# C15orf38-AP3S2 Arpin, Homo sapiens

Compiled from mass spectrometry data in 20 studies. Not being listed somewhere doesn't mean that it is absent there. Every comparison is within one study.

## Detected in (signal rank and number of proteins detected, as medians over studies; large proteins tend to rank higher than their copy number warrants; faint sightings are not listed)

  GSC456 glioblastoma stem cells: #1500 of 7000 (1 study)
  embryoid bodies: #2000 of 9000 (1 study)
  foreskin fibroblasts: #2600 of 9000 (1 study)
  embryonic stem cells: #3000 of 9000 (1 study)
  A549-ACE2 cells (Homo sapiens with Severe acute respiratory syndrome coronavirus 2): #2700 of 6300 (1 study)
  pancreatic tumor: #3000 of 7600 (1 study)
  A549-ACE2 cells: #2900 of 6300 (1 study)
  HaCaT cells: #3400 of 8400 (1 study)
  breast: #3300 of 7300 (1 study)
  U-87 MG cells: #3300 of 7400 (1 study)
  pancreatic islets: #2700 of 4700 (1 study)
  white matter: #3200 of 6900 (1 study)
  T24 cells: #3400 of 5700 (1 study)
  MEL202 R625G-DEG cells: #4100 of 7900 (1 study)
  gingival fibroblasts (Homo sapiens with Human alphaherpesvirus 1): #3400 of 5200 (1 study)
  osteoblasts: #4300 of 7100 (1 study)
  giant cell tumor of bone cells: #4300 of 7000 (1 study)
  HepG2 cells: #4700 of 7800 (1 study)
  bone marrow mesenchymal stem cells: #4600 of 7100 (1 study)
  MCF7 cells: #4900 of 7700 (2 studies, 4800 to 5000)
  GAMG cells: #4800 of 7400 (1 study)
  RKO cells: #4900 of 7400 (1 study)
  PC-3 cells: #5100 of 7500 (1 study)
  osteosarcoma cells: #5000 of 7100 (1 study)

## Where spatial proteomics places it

  cytosol: SGBS adipocytes, SGBS preadipocytes

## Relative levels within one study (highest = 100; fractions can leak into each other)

  foreskin fibroblasts 100, embryoid bodies 82, embryonic stem cells 56

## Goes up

  embryoid body differentiation vs undifferentiated stem cells [embryoid bodies differentiated from human H9 embryonic stem cells vs human H9 embryonic stem cells]: 1.5x (n=3)
  embryoid body differentiation vs undifferentiated stem cells [embryoid bodies differentiated from human HS980 embryonic stem cells vs human HS980 embryonic stem cells]: 1.4x (n=3)
  auxin-induced UPF1 depletion (24 h) vs DMSO [human HCT116 cells with auxin-inducible degron-tagged UPF1]: 1.5x (n=4)
  chronic heat stress 39 °C for 4 days vs 37 °C, Hsp90α knockout [human HEK293T cells]: 1.9x (n=3)
  chronic heat stress 39 °C for 4 days vs 37 °C, Hsp90β knockout [human HEK293T cells]: 1.7x (n=3)
  formalin-fixed paraffin-embedded vs fresh frozen preservation [WHO grade I meningioma tumour tissue from patients]: 1.5x (n=8)

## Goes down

  L444P GCase overexpression vs empty vector [human Flp-In T-REx HEK293 cells inducibly expressing V5-FLAG-tagged GCase or empty vector]: 1.4x (n=2)
  day 1 vs day 0 of doxycycline-induced NGN3 differentiation [human NGN3-inducible iPSC-derived neurons (NGN3m line) differentiated in culture]: 2.4x (n=3)
  day 3 vs day 0 of doxycycline-induced NGN3 differentiation [human NGN3-inducible iPSC-derived neurons (NGN3m line) differentiated in culture]: 1.6x (n=3)
  day 5 vs day 0 of doxycycline-induced NGN3 differentiation [human NGN3-inducible iPSC-derived neurons (NGN3m line) differentiated in culture]: 2.7x (n=3)
  day 5 vs day 3 of doxycycline-induced NGN3 differentiation [human NGN3-inducible iPSC-derived neurons (NGN3m line) differentiated in culture]: 1.7x (n=3)
  long-term estrogen deprivation vs parental regular medium [human MCF7 breast cancer cells]: 1.5x (n=3)

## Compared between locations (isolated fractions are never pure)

  foreskin fibroblasts vs HS980 embryonic stem cells [Homo sapiens]: 1.8x higher (n=3)
  nuclear fraction vs cytoplasmic fraction [Homo sapiens HEK293F cells]: quantified only in cytoplasm input (n=4)